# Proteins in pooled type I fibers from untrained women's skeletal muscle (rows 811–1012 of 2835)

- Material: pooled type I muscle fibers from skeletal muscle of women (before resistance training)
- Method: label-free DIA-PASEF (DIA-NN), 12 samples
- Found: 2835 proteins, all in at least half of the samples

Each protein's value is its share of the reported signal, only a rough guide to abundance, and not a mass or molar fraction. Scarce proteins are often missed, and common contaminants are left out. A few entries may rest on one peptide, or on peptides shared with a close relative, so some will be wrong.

- MTX2 — 110 ppm
- MYBPC2 — 110 ppm
- MACROH2A1 — 110 ppm
- ARSB — 110 ppm, detected in 10 of 12
- DCTN2 — 110 ppm
- CPA3 — 110 ppm
- L2HGDH — 110 ppm
- RBX1 — 110 ppm
- CYB5A — 110 ppm
- LYPLAL1 — 110 ppm
- HOMER1 — 110 ppm
- LRRC39 — 110 ppm
- PSMC4 — 110 ppm
- HNRNPA3 — 110 ppm
- YBX3 — 110 ppm
- NSFL1C — 110 ppm
- HNRNPAB — 110 ppm
- LYPLA1 — 110 ppm
- LAMTOR5 — 110 ppm
- MAPK14 — 110 ppm
- DHRS7C — 110 ppm
- CCT2 — 110 ppm
- DNAJB4 — 110 ppm
- CUL4A — 110 ppm
- PUF60 — 110 ppm, detected in 11 of 12
- SLIRP — 110 ppm
- APOA4 — 110 ppm
- NDUFAF3 — 110 ppm
- TRAP1 — 110 ppm
- RPL27A — 110 ppm
- PLS3 — 110 ppm
- RPS6KA3 — 110 ppm
- LANCL1 — 110 ppm
- RPS3 — 110 ppm
- COQ7 — 110 ppm
- POTEF — 110 ppm
- STAC3 — 110 ppm
- IGKV4-1 — 110 ppm
- UNC45B — 110 ppm
- LCMT1 — 110 ppm
- TIMM44 — 110 ppm
- NAP1L1 — 110 ppm
- EEF1D — 110 ppm
- LMOD3 — 110 ppm
- DCUN1D1 — 110 ppm
- PEPD — 110 ppm
- MPDZ — 110 ppm, detected in 11 of 12
- SRSF3 — 110 ppm
- PTGR2 — 100 ppm
- ABCF1 — 100 ppm
- ATP5MJ — 100 ppm
- ALDH7A1 — 100 ppm
- PBXIP1 — 100 ppm
- ARL8B — 100 ppm
- LAMC1 — 100 ppm
- MCCC2 — 100 ppm
- CTSB — 100 ppm
- MTAP — 100 ppm, detected in 11 of 12
- AKR1C3 — 100 ppm
- FAHD2A — 100 ppm
- PDCD6IP — 100 ppm
- NAXE — 100 ppm
- CLIC5 — 100 ppm
- NIF3L1 — 100 ppm
- PANK4 — 100 ppm
- DCTPP1 — 100 ppm
- JPH2 — 100 ppm
- AHNAK — 100 ppm
- CISD2 — 100 ppm, detected in 10 of 12
- PDK2 — 100 ppm
- RPL9 — 100 ppm
- RAD23A — 100 ppm
- RAB21 — 100 ppm
- TACO1 — 100 ppm
- SEC22B — 100 ppm
- ENOPH1 — 100 ppm
- AIMP1 — 100 ppm
- TOM1 — 100 ppm
- RBP4 — 100 ppm
- CSNK2B — 100 ppm
- CTNNB1 — 100 ppm
- TAF15 — 100 ppm
- PSME2 — 100 ppm
- POLG — 99 ppm
- PSMB4 — 98 ppm
- CZIB — 98 ppm
- TAGLN2 — 98 ppm
- FLNB — 98 ppm
- PAFAH1B1 — 98 ppm
- TFB2M — 98 ppm
- UBTF — 98 ppm
- DBT — 98 ppm
- GET3 — 97 ppm
- UCHL1 — 97 ppm
- UBQLN1 — 97 ppm
- RTCB — 97 ppm
- ASS1 — 97 ppm
- XRCC6 — 97 ppm
- HHATL — 97 ppm
- NDUFA12 — 97 ppm
- GANAB — 96 ppm
- VWF — 96 ppm
- TRIP10 — 96 ppm
- PRKCSH — 96 ppm
- MICOS10 — 96 ppm
- GLRX3 — 96 ppm
- MTCH2 — 96 ppm
- PPP1R1A — 96 ppm
- NCL — 96 ppm
- NAE1 — 95 ppm
- ZW10 — 95 ppm
- PSMD11 — 95 ppm
- PSMD2 — 95 ppm
- PROB1 — 95 ppm
- ACACB — 94 ppm
- PMPCB — 94 ppm
- MAT2B — 94 ppm
- FDPS — 94 ppm
- NDUFB11 — 93 ppm
- TMEM43 — 93 ppm
- HSD17B4 — 93 ppm
- PSMD10 — 93 ppm
- NDUFB6 — 93 ppm
- PRKG1 — 93 ppm
- RPSA — 93 ppm
- CSNK2A1 — 93 ppm
- SPR — 93 ppm
- PIN1 — 93 ppm
- COMT — 93 ppm
- NEXN — 93 ppm
- BCS1L — 92 ppm
- DMAC2L — 92 ppm
- IGHM — 92 ppm
- DDX3X — 92 ppm
- VTN — 92 ppm
- RIDA — 92 ppm, detected in 11 of 12
- SPTAN1 — 92 ppm
- ITIH5 — 92 ppm
- PSMA7 — 91 ppm
- HNRNPH3 — 91 ppm
- LGALS3 — 91 ppm
- TRIM54 — 91 ppm
- RALA — 91 ppm
- GNB2 — 91 ppm
- GSS — 91 ppm
- KARS1 — 91 ppm
- TIMM50 — 91 ppm
- SPCS2 — 90 ppm
- CMC1 — 90 ppm, detected in 11 of 12
- PNP — 90 ppm
- HDHD2 — 90 ppm
- MYH14 — 90 ppm
- RAC1 — 90 ppm
- CCS — 90 ppm
- HDHD5 — 89 ppm
- BCAT2 — 89 ppm
- CP — 89 ppm
- KPNA1 — 89 ppm
- GSTM1 — 89 ppm, detected in 11 of 12
- TNS1 — 89 ppm
- TFAM — 89 ppm
- SGCA — 89 ppm
- PSMF1 — 89 ppm
- PUDP — 89 ppm
- CMYA5 — 89 ppm
- DNAH10 — 89 ppm, detected in 10 of 12
- HNRNPH1 — 89 ppm
- GLRX5 — 88 ppm
- FLNA — 88 ppm
- PPP1R2 — 88 ppm
- HSPBP1 — 88 ppm
- EPHX2 — 88 ppm, detected in 11 of 12
- GSTZ1 — 88 ppm
- PPP2R2A — 88 ppm
- TMED10 — 88 ppm
- LETM1 — 88 ppm
- SH3GLB1 — 88 ppm
- USP5 — 87 ppm
- VAMP3 — 87 ppm
- UTRN — 87 ppm, detected in 9 of 12
- SSBP1 — 87 ppm
- PDAP1 — 87 ppm
- UBE2N — 87 ppm
- TINAGL1 — 86 ppm
- OGN — 86 ppm
- LGALSL — 86 ppm
- GRPEL1 — 86 ppm
- CUL5 — 86 ppm
- SURF1 — 86 ppm
- KIF5B — 86 ppm
- HINT3 — 86 ppm
- CSE1L — 86 ppm
- TMEM205 — 86 ppm
- MAPT — 86 ppm
- MAPK1 — 86 ppm
- COL4A1 — 86 ppm
- FKBP1A — 85 ppm
- CDC5L — 85 ppm
- GPS1 — 85 ppm
- PLAA — 85 ppm
- ALDH6A1 — 85 ppm
- FXR1 — 85 ppm